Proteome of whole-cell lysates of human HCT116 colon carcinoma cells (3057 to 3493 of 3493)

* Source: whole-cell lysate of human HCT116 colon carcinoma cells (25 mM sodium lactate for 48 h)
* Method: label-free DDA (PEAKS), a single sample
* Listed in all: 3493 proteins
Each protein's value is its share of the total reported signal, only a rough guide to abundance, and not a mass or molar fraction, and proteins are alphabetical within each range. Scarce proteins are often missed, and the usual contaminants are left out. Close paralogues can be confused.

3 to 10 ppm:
Gene	Accession	Protein name
ABCB8	Q9NUT2	Mitochondrial potassium channel ATP-binding subunit
ACAD8	Q9UKU7	Isobutyryl-CoA dehydrogenase, mitochondrial
ACP2	P11117	Lysosomal acid phosphatase
AHCYL1	O43865	S-adenosylhomocysteine hydrolase-like protein 1
AIDA	Q96BJ3	Axin interactor, dorsalization-associated protein
APLP2	Q06481	Amyloid beta precursor like protein 2
ARFGAP1	Q8N6T3	ADP-ribosylation factor GTPase-activating protein 1
ARHGEF16	Q5VV41	Rho guanine nucleotide exchange factor 16
ARID2	Q68CP9	AT-rich interactive domain-containing protein 2
ARIH1	Q9Y4X5	E3 ubiquitin-protein ligase ARIH1
ARPP19	P56211	cAMP-regulated phosphoprotein 19
ASCC3	Q8N3C0	Activating signal cointegrator 1 complex subunit 3
ATG3	Q9NT62	Ubiquitin-like-conjugating enzyme ATG3
ATG4B	Q9Y4P1	Cysteine protease ATG4B
ATPAF1	Q5TC12	ATP synthase mitochondrial F1 complex assembly factor 1
ATRIP	Q8WXE1	ATR-interacting protein
BOLA3	Q53S33	BolA-like protein 3
BRD4	O60885	Bromodomain-containing protein 4
C11orf68	Q9H3H3	UPF0696 protein C11orf68
C2orf49	Q9BVC5	Ashwin
C5orf22	Q49AR2	UPF0489 protein C5orf22
CCDC59	Q9P031	Thyroid transcription factor 1-associated protein 26
CCNL1	Q9UK58	Cyclin-L1
CD46	P15529	Membrane cofactor protein
CDC42BPB	Q9Y5S2	Serine/threonine-protein kinase MRCK beta
CDK12	Q9NYV4	Cyclin-dependent kinase 12
CEP170	Q5SW79	Centrosomal protein of 170 kDa
CIB1	Q99828	Calcium and integrin-binding protein 1
CUL5	Q93034	Cullin-5
CUSTOS	Q96C57	Protein CUSTOS
DCAF8	Q5TAQ9	DDB1- and CUL4-associated factor 8
DEGS1	O15121	Sphingolipid delta(4)-desaturase DES1
DGAT1	O75907	Diacylglycerol O-acyltransferase 1
DHRS1	Q96LJ7	Dehydrogenase/reductase SDR family member 1
DHRS4	Q9BTZ2	Dehydrogenase/reductase SDR family member 4
DHX8	Q14562	ATP-dependent RNA helicase DHX8
DOCK7	Q96N67	Dedicator of cytokinesis protein 7
DOHH	Q9BU89	Deoxyhypusine hydroxylase
DPCD	Q9BVM2	Protein DPCD
EEA1	Q15075	Early endosome antigen 1
EIF2B5	Q13144	Translation initiation factor eIF2B subunit epsilon
ERBB2	P04626	Receptor tyrosine-protein kinase erbB-2
FASTKD5	Q7L8L6	FAST kinase domain-containing protein 5, mitochondrial
FLVCR1	Q9Y5Y0	Choline/ethanolamine transporter FLVCR1
FNTA	P49354	Protein farnesyltransferase/geranylgeranyltransferase type-1 subunit alpha
FRMD5	Q7Z6J6	FERM domain-containing protein 5
FXR2	P51116	RNA-binding protein FXR2
GCA	P28676	Grancalcin
GM2A	P17900	Ganglioside GM2 activator
GNPDA2	Q8TDQ7	Glucosamine-6-phosphate deaminase 2
GPC1	P35052	Glypican-1
GPRC5C	Q9NQ84	G-protein coupled receptor family C group 5 member C
GRPEL2	Q8TAA5	GrpE protein homolog 2, mitochondrial
GTPBP1	O00178	GTP-binding protein 1
GUF1	Q8N442	Translation factor GUF1, mitochondrial
H2AC25	Q7L7L0	Histone H2A type 3
H2AC4	P04908	Histone H2A type 1-B/E
H2AC6	Q93077	Histone H2A type 1-C
HAGH	Q16775	Hydroxyacylglutathione hydrolase, mitochondrial
HELLS	Q9NRZ9	Lymphoid-specific helicase
HID1	Q8IV36	Protein HID1
IBA57	Q5T440	Iron-sulfur cluster assembly factor IBA57, mitochondrial
INTS12	Q96CB8	Integrator complex subunit 12
INTS5	Q6P9B9	Integrator complex subunit 5
KLC2	Q9H0B6	Kinesin light chain 2
LIG1	P18858	DNA ligase 1
LNPK	Q9C0E8	Endoplasmic reticulum junction formation protein lunapark
LPCAT4	Q643R3	Lysophospholipid acyltransferase LPCAT4
LPP	Q93052	Lipoma-preferred partner
LRRC8E	Q6NSJ5	Volume-regulated anion channel subunit LRRC8E
LRRFIP2	Q9Y608	Leucine-rich repeat flightless-interacting protein 2
LSM14B	Q9BX40	Protein LSM14 homolog B
MAP4K4	O95819	Mitogen-activated protein kinase kinase kinase kinase 4
MAP7	Q14244	Ensconsin
MBLAC2	Q68D91	Acyl-coenzyme A thioesterase MBLAC2
MCCC1	Q96RQ3	Methylcrotonoyl-CoA carboxylase subunit alpha, mitochondrial
MED29	Q9NX70	Mediator of RNA polymerase II transcription subunit 29
MELTF	P08582	Melanotransferrin
MISP	Q8IVT2	Mitotic interactor and substrate of PLK1
MLST8	Q9BVC4	Target of rapamycin complex subunit LST8
MORF4L1	Q9UBU8	Mortality factor 4-like protein 1
MRS2	Q9HD23	Magnesium transporter MRS2 homolog, mitochondrial
MTERF3	Q96E29	Transcription termination factor 3, mitochondrial
MYO18A	Q92614	Unconventional myosin-XVIIIa
NABP2	Q9BQ15	SOSS complex subunit B1
NCAPD2	Q15021	Condensin complex subunit 1
NMNAT1	Q9HAN9	Nicotinamide/nicotinic acid mononucleotide adenylyltransferase 1
NUDT9	Q9BW91	ADP-ribose pyrophosphatase, mitochondrial
NUP88	Q99567	Nuclear pore complex protein Nup88
PALM2AKAP2	Q9Y2D5	PALM2-AKAP2 fusion protein
PAPSS2	O95340	Bifunctional 3'-phosphoadenosine 5'-phosphosulfate synthase 2
PARP4	Q9UKK3	Protein mono-ADP-ribosyltransferase PARP4
PCM1	Q15154	Pericentriolar material 1 protein
PDXP	Q96GD0	Chronophin
PEX3	P56589	Peroxisomal biogenesis factor 3
PISD	Q9UG56	Phosphatidylserine decarboxylase proenzyme, mitochondrial
PKN2	Q16513	Serine/threonine-protein kinase N2
POGLUT3	Q7Z4H8	Protein O-glucosyltransferase 3
POLG2	Q9UHN1	DNA polymerase subunit gamma-2
PPP1R12A	O14974	Protein phosphatase 1 regulatory subunit 12A
PPP2R5E	Q16537	Serine/threonine-protein phosphatase 2A 56 kDa regulatory subunit epsilon isoform
PRCC	Q92733	Proline-rich protein PRCC
PRKAR2B	P31323	cAMP-dependent protein kinase type II-beta regulatory subunit
PRKCA	P17252	Protein kinase C alpha type
PSPH	P78330	Phosphoserine phosphatase
PTCD1	O75127	Pentatricopeptide repeat-containing protein 1, mitochondrial
PTPMT1	Q8WUK0	Phosphatidylglycerophosphatase and protein-tyrosine phosphatase 1
PUM1	Q14671	Pumilio homolog 1
QRSL1	Q9H0R6	Glutamyl-tRNA(Gln) amidotransferase subunit A, mitochondrial
RAB11FIP1	Q6WKZ4	Rab11 family-interacting protein 1
RAB3B	P20337	Ras-related protein Rab-3B
RAB4A	P20338	Ras-related protein Rab-4A
RABGGTB	P53611	Geranylgeranyl transferase type-2 subunit beta
RAD50	Q92878	DNA repair protein RAD50
RBM5	P52756	RNA-binding protein 5
RCC1L	Q96I51	RCC1-like G exchanging factor-like protein
REXO4	Q9GZR2	RNA exonuclease 4
RPP38	P78345	Ribonuclease P protein subunit p38
RPS6KA3	P51812	Ribosomal protein S6 kinase alpha-3
RPUSD3	Q6P087	Mitochondrial mRNA pseudouridine synthase RPUSD3
RRM2	P31350	Ribonucleoside-diphosphate reductase subunit M2
RUSF1	Q96GQ5	RUS family member 1
SETD7	Q8WTS6	Histone-lysine N-methyltransferase SETD7
SH3PXD2B	A1X283	SH3 and PX domain-containing protein 2B
SHPK	Q9UHJ6	Sedoheptulokinase
SIRT5	Q9NXA8	NAD-dependent protein deacylase sirtuin-5, mitochondrial
SLC25A15	Q9Y619	Mitochondrial ornithine transporter 1
SLC25A20	O43772	Mitochondrial carnitine/acylcarnitine carrier protein
SMAD2	Q15796	Mothers against decapentaplegic homolog 2
SMAD3	P84022	Mothers against decapentaplegic homolog 3
SMAD9	O15198	Mothers against decapentaplegic homolog 9
SNX12	Q9UMY4	Sorting nexin-12
SNX27	Q96L92	Sorting nexin-27
SP100	P23497	Nuclear autoantigen Sp-100
STAT1	P42224	Signal transducer and activator of transcription 1-alpha/beta
STRN4	Q9NRL3	Striatin-4
STX6	O43752	Syntaxin-6
STXBP1	P61764	Syntaxin-binding protein 1
STXBP3	O00186	Syntaxin-binding protein 3
SYAP1	Q96A49	Synapse-associated protein 1
TAF6	P49848	Transcription initiation factor TFIID subunit 6
TAP1	Q03518	Antigen peptide transporter 1
TEFM	Q96QE5	Transcription elongation factor, mitochondrial
TGM2	P21980	Protein-glutamine gamma-glutamyltransferase 2
THOC7	Q6I9Y2	THO complex subunit 7
TIMELESS	Q9UNS1	Protein timeless homolog
TMEM132A	Q24JP5	Transmembrane protein 132A
TMEM201	Q5SNT2	Transmembrane protein 201
TNKS1BP1	Q9C0C2	182 kDa tankyrase-1-binding protein
TNPO2	O14787	Transportin-2
TRABD	Q9H4I3	TraB domain-containing protein
TRIP4	Q15650	Activating signal cointegrator 1
TRNT1	Q96Q11	CCA tRNA nucleotidyltransferase 1, mitochondrial
UBE2D1	P51668	Ubiquitin-conjugating enzyme E2 D1
UBQLN2	Q9UHD9	Ubiquilin-2
UNC93B1	Q9H1C4	Protein unc-93 homolog B1
USF1	P22415	Upstream stimulatory factor 1
VAC14	Q08AM6	Protein VAC14 homolog
VAMP7	P51809	Vesicle-associated membrane protein 7
VARS2	Q5ST30	Valine--tRNA ligase, mitochondrial
VPS13C	Q709C8	Intermembrane lipid transfer protein VPS13C
VPS4A	Q9UN37	Vacuolar protein sorting-associated protein 4A
WASHC2A	Q641Q2	WASH complex subunit 2A
WASHC2C	Q9Y4E1	WASH complex subunit 2C
WIZ	O95785	Protein Wiz
ZFPL1	O95159	Zinc finger protein-like 1
ZKSCAN1	P17029	Zinc finger protein with KRAB and SCAN domains 1
ZNF148	Q9UQR1	Zinc finger protein 148
ZNF185	O15231	Zinc finger protein 185
ZNF687	Q8N1G0	Zinc finger protein 687
ZNF787	Q6DD87	Zinc finger protein 787
ZW10	O43264	Centromere/kinetochore protein zw10 homolog

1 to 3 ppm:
Symbol	Accession	Description
AARS2	Q5JTZ9	Alanine--tRNA ligase, mitochondrial
AASDHPPT	Q9NRN7	L-aminoadipate-semialdehyde dehydrogenase-phosphopantetheinyl transferase
ABCB10	Q9NRK6	ATP-binding cassette sub-family B member 10, mitochondrial
ABHD12	Q8N2K0	Lysophosphatidylserine lipase ABHD12
ACAD10	Q6JQN1	Acyl-CoA dehydrogenase family member 10
AFG2A	Q8NB90	ATPase family gene 2 protein homolog A
AGO2	Q9UKV8	Protein argonaute-2
ANAPC2	Q9UJX6	Anaphase-promoting complex subunit 2
ANKHD1	Q8IWZ3	Ankyrin repeat and KH domain-containing protein 1
ANKMY2	Q8IV38	Ankyrin repeat and MYND domain-containing protein 2
ANKRD17	O75179	Ankyrin repeat domain-containing protein 17
ARID1B	Q8NFD5	AT-rich interactive domain-containing protein 1B
ATP2A3	Q93084	Sarcoplasmic/endoplasmic reticulum calcium ATPase 3
BAG5	Q9UL15	BAG family molecular chaperone regulator 5
BAZ1A	Q9NRL2	Bromodomain adjacent to zinc finger domain protein 1A
BIRC6	Q9NR09	Dual E2 ubiquitin-conjugating enzyme/E3 ubiquitin-protein ligase BIRC6
BLOC1S2	Q6QNY1	Biogenesis of lysosome-related organelles complex 1 subunit 2
BUD13	Q9BRD0	BUD13 homolog
C6orf89	Q6UWU4	Bombesin receptor-activated protein C6orf89
CADM4	Q8NFZ8	Cell adhesion molecule 4
CARMIL1	Q5VZK9	F-actin-uncapping protein LRRC16A
CD99	P14209	CD99 antigen
CDC23	Q9UJX2	Cell division cycle protein 23 homolog
CDK5	Q00535	Cyclin-dependent kinase 5
CHD1	O14646	Chromodomain-helicase-DNA-binding protein 1
CKAP2	Q8WWK9	Cytoskeleton-associated protein 2
CLASP1	Q7Z460	CLIP-associating protein 1
CNNM2	Q9H8M5	Metal transporter CNNM2
COL6A1	P12109	Collagen alpha-1(VI) chain
CTDSPL2	Q05D32	CTD small phosphatase-like protein 2
CUX1	Q13948	Protein CASP
DAGLB	Q8NCG7	Diacylglycerol lipase-beta
DCTD	P32321	Deoxycytidylate deaminase
DDI2	Q5TDH0	Protein DDI1 homolog 2
DDX28	Q9NUL7	Probable ATP-dependent RNA helicase DDX28
DHTKD1	Q96HY7	2-oxoadipate dehydrogenase complex component E1
DHX36	Q9H2U1	ATP-dependent DNA/RNA helicase DHX36
DIS3L2	Q8IYB7	DIS3-like exonuclease 2
DLG3	Q92796	Disks large homolog 3
DNAJB12	Q9NXW2	DnaJ homolog subfamily B member 12
DNAJB4	Q9UDY4	DnaJ homolog subfamily B member 4
DNAJC17	Q9NVM6	DnaJ homolog subfamily C member 17
DST	Q03001	Dystonin
DUSP3	P51452	Dual specificity protein phosphatase 3
EBAG9	O00559	Receptor-binding cancer antigen expressed on SiSo cells
EFNB1	P98172	Ephrin-B1
EHBP1L1	Q8N3D4	EH domain-binding protein 1-like protein 1
EHD2	Q9NZN4	EH domain-containing protein 2
EIPR1	Q53HC9	EARP and GARP complex-interacting protein 1
EML3	Q32P44	Echinoderm microtubule-associated protein-like 3
ENDOG	Q14249	Endonuclease G, mitochondrial
EPHX2	P34913	Bifunctional epoxide hydrolase 2
EPN2	O95208	Epsin-2
EPS15	P42566	Epidermal growth factor receptor substrate 15
ERGIC2	Q96RQ1	Endoplasmic reticulum-Golgi intermediate compartment protein 2
EZH2	Q15910	Histone-lysine N-methyltransferase EZH2
FAF1	Q9UNN5	FAS-associated factor 1
FAM91A1	Q658Y4	Protein FAM91A1
FAS	P25445	Tumor necrosis factor receptor superfamily member 6
FBXL18	Q96ME1	F-box/LRR-repeat protein 18
FCF1	Q9Y324	rRNA-processing protein FCF1 homolog
FNBP4	Q8N3X1	Formin-binding protein 4
FOXC1	Q12948	Forkhead box protein C1
FSAF1	Q8NDD1	40S small subunit processome assembly factor 1
FZD6	O60353	Frizzled-6
GEMIN4	P57678	Gem-associated protein 4
GPATCH4	Q5T3I0	G patch domain-containing protein 4
GTPBP3	Q969Y2	5-taurinomethyluridine-[tRNA] synthase subunit GTPB3, mitochondrial
GTPBP6	O43824	Putative GTP-binding protein 6
GYG1	P46976	Glycogenin-1
HABP4	Q5JVS0	Intracellular hyaluronan-binding protein 4
HDHD3	Q9BSH5	Haloacid dehalogenase-like hydrolase domain-containing protein 3
HECTD1	Q9ULT8	E3 ubiquitin-protein ligase HECTD1
HERC2	O95714	E3 ubiquitin-protein ligase HERC2
HMCES	Q96FZ2	Abasic site processing protein HMCES
HSPG2	P98160	Basement membrane-specific heparan sulfate proteoglycan core protein
IFT27	Q9BW83	Intraflagellar transport protein 27 homolog
IGBP1	P78318	Immunoglobulin-binding protein 1
INTS10	Q9NVR2	Integrator complex subunit 10
INTS6	Q9UL03	Integrator complex subunit 6
INTS7	Q9NVH2	Integrator complex subunit 7
KCMF1	Q9P0J7	E3 ubiquitin-protein ligase KCMF1
KIF4A	O95239	Chromosome-associated kinesin KIF4A
KLF16	Q9BXK1	Krueppel-like factor 16
L1CAM	P32004	Neural cell adhesion molecule L1
LARP4	Q71RC2	La-related protein 4
LRRC57	Q8N9N7	Leucine-rich repeat-containing protein 57
LTV1	Q96GA3	Protein LTV1 homolog
MAOA	P21397	Amine oxidase [flavin-containing] A
MAP2K1	Q02750	Dual specificity mitogen-activated protein kinase kinase 1
MAPK3	P27361	Mitogen-activated protein kinase 3
MARS2	Q96GW9	Methionine--tRNA ligase, mitochondrial
MCRIP1	C9JLW8	Mapk-regulated corepressor-interacting protein 1
MED11	Q9P086	Mediator of RNA polymerase II transcription subunit 11
MED15	Q96RN5	Mediator of RNA polymerase II transcription subunit 15
MED23	Q9ULK4	Mediator of RNA polymerase II transcription subunit 23
MFN1	Q8IWA4	Mitofusin-1
MFN2	O95140	Mitofusin-2
MPG	P29372	DNA-3-methyladenine glycosylase
MRI1	Q9BV20	Methylthioribose-1-phosphate isomerase
MST1R	Q04912	Macrophage-stimulating protein receptor
MTG2	Q9H4K7	Mitochondrial ribosome-associated GTPase 2
MYO1E	Q12965	Unconventional myosin-Ie
NCAPG	Q9BPX3	Condensin complex subunit 3
NCOR2	Q9Y618	Nuclear receptor corepressor 2
NCS1	P62166	Neuronal calcium sensor 1
NDE1	Q9NXR1	Nuclear distribution protein nudE homolog 1
NEIL2	Q969S2	Endonuclease 8-like 2
NEO1	Q92859	Neogenin
NR2F1	P10589	COUP transcription factor 1
NSMCE3	Q96MG7	Non-structural maintenance of chromosomes element 3 homolog
NUCKS1	Q9H1E3	Nuclear ubiquitous casein and cyclin-dependent kinase substrate 1
P2RX4	Q99571	P2X purinoceptor 4
PAM	P19021	Peptidyl-glycine alpha-amidating monooxygenase
PANX1	Q96RD7	Pannexin-1
PCYOX1L	Q8NBM8	Prenylcysteine oxidase 1-like
PDCL3	Q9H2J4	Phosducin-like protein 3
PEX11B	O96011	Peroxisomal membrane protein 11B
PHF3	Q92576	PHD finger protein 3
PIGT	Q969N2	GPI-anchor transamidase component PIGT
PIK3C2A	O00443	Phosphatidylinositol 4-phosphate 3-kinase C2 domain-containing subunit alpha
PITPNA	Q00169	Phosphatidylinositol transfer protein alpha isoform
PLA2G4A	P47712	Cytosolic phospholipase A2
PLCD3	Q8N3E9	1-phosphatidylinositol 4,5-bisphosphate phosphodiesterase delta-3
PNPLA2	Q96AD5	Patatin-like phospholipase domain-containing protein 2
POLR3A	O14802	DNA-directed RNA polymerase III subunit RPC1
PPFIA1	Q13136	Liprin-alpha-1
PPOX	P50336	Protoporphyrinogen oxidase
PPP6R3	Q5H9R7	Serine/threonine-protein phosphatase 6 regulatory subunit 3
PRKAA1	Q13131	5'-AMP-activated protein kinase catalytic subunit alpha-1
PRKACA	P17612	cAMP-dependent protein kinase catalytic subunit alpha
PRPS1	P60891	Ribose-phosphate pyrophosphokinase 1
PRPSAP2	O60256	Phosphoribosyl pyrophosphate synthase-associated protein 2
PSMG4	Q5JS54	Proteasome assembly chaperone 4
PTPN6	P29350	Tyrosine-protein phosphatase non-receptor type 6
PYCR3	Q53H96	Pyrroline-5-carboxylate reductase 3
PYGO2	Q9BRQ0	Pygopus homolog 2
QTRT1	Q9BXR0	Queuine tRNA-ribosyltransferase catalytic subunit 1
RAB3GAP2	Q9H2M9	Rab3 GTPase-activating protein non-catalytic subunit
RABGGTA	Q92696	Geranylgeranyl transferase type-2 subunit alpha
RALB	P11234	Ras-related protein Ral-B
RETREG3	Q86VR2	Reticulophagy regulator 3
RHOF	Q9HBH0	Rho-related GTP-binding protein RhoF
RIF1	Q5UIP0	Telomere-associated protein RIF1
RPAP3	Q9H6T3	RNA polymerase II-associated protein 3
RPIA	P49247	Ribose-5-phosphate isomerase
RPS6KA1	Q15418	Ribosomal protein S6 kinase alpha-1
RREB1	Q92766	Ras-responsive element-binding protein 1
RRM2B	Q7LG56	Ribonucleoside-diphosphate reductase subunit M2 B
RTN4IP1	Q8WWV3	NAD(P)H oxidoreductase RTN4IP1, mitochondrial
RWDD1	Q9H446	RWD domain-containing protein 1
SAP30	O75446	Histone deacetylase complex subunit SAP30
SAR1B	Q9Y6B6	Small COPII coat GTPase SAR1B
SBDS	Q9Y3A5	Ribosome maturation protein SBDS
SCAF1	Q9H7N4	Splicing factor, arginine/serine-rich 19
SCAF8	Q9UPN6	SR-related and CTD-associated factor 8
SCFD2	Q8WU76	Sec1 family domain-containing protein 2
SDHAF2	Q9NX18	Succinate dehydrogenase assembly factor 2, mitochondrial
SETD1A	O15047	Histone-lysine N-methyltransferase SETD1A
SFSWAP	Q12872	Splicing factor, suppressor of white-apricot homolog
SGF29	Q96ES7	SAGA-associated factor 29
SIL1	Q9H173	Nucleotide exchange factor SIL1
SIRT3	Q9NTG7	NAD-dependent protein deacetylase sirtuin-3, mitochondrial
SLC35A2	P78381	UDP-galactose translocator
SLC35B2	Q8TB61	Adenosine 3'-phospho 5'-phosphosulfate transporter 1
SMC2	O95347	Structural maintenance of chromosomes protein 2
SMC4	Q9NTJ3	Structural maintenance of chromosomes protein 4
SPECC1	Q5M775	Cytospin-B
SPEN	Q96T58	Msx2-interacting protein
SUGP1	Q8IWZ8	SURP and G-patch domain-containing protein 1
SUMF1	Q8NBK3	Formylglycine-generating enzyme
SYF2	O95926	Pre-mRNA-splicing factor SYF2
TAF2	Q6P1X5	Transcription initiation factor TFIID subunit 2
TANK	Q92844	TRAF family member-associated NF-kappa-B activator
TAP2	Q03519	Antigen peptide transporter 2
TENT4B	Q8NDF8	Terminal nucleotidyltransferase 4B
TGOLN2	O43493	Trans-Golgi network integral membrane protein 2
THUMPD3	Q9BV44	tRNA (guanine(6)-N(2))-methyltransferase THUMP3
TJP3	O95049	Tight junction protein ZO-3
TMEM131	Q92545	Transmembrane protein 131
TMEM63B	Q5T3F8	Mechanosensitive cation channel TMEM63B
TRIM24	O15164	Transcription intermediary factor 1-alpha
TRIM4	Q9C037	E3 ubiquitin-protein ligase TRIM4
TTN	Q8WZ42	Titin
TUBB8	Q3ZCM7	Tubulin beta-8 chain
UBE2G1	P62253	Ubiquitin-conjugating enzyme E2 G1
UBE3C	Q15386	Ubiquitin-protein ligase E3C
UBE4B	O95155	Ubiquitin conjugation factor E4 B
UGT8	Q16880	2-hydroxyacylsphingosine 1-beta-galactosyltransferase
UQCC4	Q4G0I0	Ubiquinol-cytochrome c reductase complex assembly factor 4
USP19	O94966	Ubiquitin carboxyl-terminal hydrolase 19
USP9X	Q93008	Ubiquitin carboxyl-terminal hydrolase 9X
UTP23	Q9BRU9	rRNA-processing protein UTP23 homolog
VPS13A	Q96RL7	Intermembrane lipid transfer protein VPS13A
VPS25	Q9BRG1	Vacuolar protein-sorting-associated protein 25
WDR11	Q9BZH6	WD repeat-containing protein 11
WDR44	Q5JSH3	WD repeat-containing protein 44
WDR48	Q8TAF3	WD repeat-containing protein 48
WDR70	Q9NW82	WD repeat-containing protein 70
WNT16	Q9UBV4	Protein Wnt-16
XPO7	Q9UIA9	Exportin-7
XPOT	O43592	Exportin-T
ZCCHC8	Q6NZY4	Zinc finger CCHC domain-containing protein 8
ZDHHC20	Q5W0Z9	Palmitoyltransferase ZDHHC20
ZNF146	Q15072	Zinc finger protein OZF
ZNF346	Q9UL40	Zinc finger protein 346
ZNF598	Q86UK7	E3 ubiquitin-protein ligase ZNF598
ZNF629	Q9UEG4	Zinc finger protein 629

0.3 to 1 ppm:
Gene	Protein id	Description
ACP6	Q9NPH0	Lysophosphatidic acid phosphatase type 6
ACSF2	Q96CM8	Medium-chain acyl-CoA ligase ACSF2, mitochondrial
AHCYL2	Q96HN2	Adenosylhomocysteinase 3
AHNAK2	Q8IVF2	Protein AHNAK2
ANKRD22	Q5VYY1	Ankyrin repeat domain-containing protein 22
ARF3	P61204	ADP-ribosylation factor 3
ARPC1A	Q92747	Actin-related protein 2/3 complex subunit 1A
ATP1A3	P13637	Sodium/potassium-transporting ATPase subunit alpha-3
BRD3	Q15059	Bromodomain-containing protein 3
DERA	Q9Y315	Deoxyribose-phosphate aldolase
DHX57	Q6P158	Putative ATP-dependent RNA helicase DHX57
EMSY	Q7Z589	BRCA2-interacting transcriptional repressor EMSY
FAM83H	Q6ZRV2	Protein FAM83H
GOLPH3L	Q9H4A5	Golgi phosphoprotein 3-like
GTSF1	Q8WW33	Gametocyte-specific factor 1
HDAC3	O15379	Histone deacetylase 3
ITGA5	P08648	Integrin alpha-5
ITPR2	Q14571	Inositol 1,4,5-trisphosphate-gated calcium channel ITPR2
KLC4	Q9NSK0	Kinesin light chain 4
MCM8	Q9UJA3	DNA helicase MCM8
METTL13	Q8N6R0	eEF1A lysine and N-terminal methyltransferase
MRTFB	Q9ULH7	Myocardin-related transcription factor B
MTA3	Q9BTC8	Metastasis-associated protein MTA3
MTARC2	Q969Z3	Mitochondrial amidoxime reducing component 2
NEDD1	Q8NHV4	Protein NEDD1
NFKB1	P19838	Nuclear factor NF-kappa-B p105 subunit
OGDHL	Q9ULD0	2-oxoglutarate dehydrogenase-like, mitochondrial
PAK1	Q13153	Serine/threonine-protein kinase PAK 1
PLAU	P00749	Urokinase-type plasminogen activator
POLD1	P28340	DNA polymerase delta catalytic subunit
PUM2	Q8TB72	Pumilio homolog 2
RNF213	Q63HN8	E3 ubiquitin-protein ligase RNF213
RRP8	O43159	Ribosomal RNA-processing protein 8
SEC24A	O95486	Protein transport protein Sec24A
SMAD1	Q15797	Mothers against decapentaplegic homolog 1
SMAD5	Q99717	Mothers against decapentaplegic homolog 5
SORT1	Q99523	Sortilin
STRN	O43815	Striatin
TIAM1	Q13009	Rho guanine nucleotide exchange factor TIAM1
TTI1	O43156	TELO2-interacting protein 1 homolog
TXLNG	Q9NUQ3	Gamma-taxilin
UBR7	Q8N806	Putative E3 ubiquitin-protein ligase UBR7
UNK	Q9C0B0	RING finger protein unkempt homolog
UQCC6	Q69YU5	Ubiquinol-cytochrome c reductase complex assembly factor 6
VEZF1	Q14119	Vascular endothelial zinc finger 1
VPS45	Q9NRW7	Vacuolar protein sorting-associated protein 45
ZKSCAN8	Q15776	Zinc finger protein with KRAB and SCAN domains 8

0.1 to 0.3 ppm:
Gene	Accession	Description
CPNE8	Q86YQ8	Copine-8
OSBPL10	Q9BXB5	Oxysterol-binding protein-related protein 10
OTUD4	Q01804	OTU domain-containing protein 4
PABPC3	Q9H361	Polyadenylate-binding protein 3
SETX	Q7Z333	Probable helicase senataxin
SMARCD1	Q96GM5	SWI/SNF-related matrix-associated actin-dependent regulator of chromatin subfamily D member 1
STX10	O60499	Syntaxin-10
ZNF280B	Q86YH2	Zinc finger protein 280B

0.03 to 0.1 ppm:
Gene name	Protein id	Description
SAFB2	Q14151	Scaffold attachment factor B2
UBR2	Q8IWV8	E3 ubiquitin-protein ligase UBR2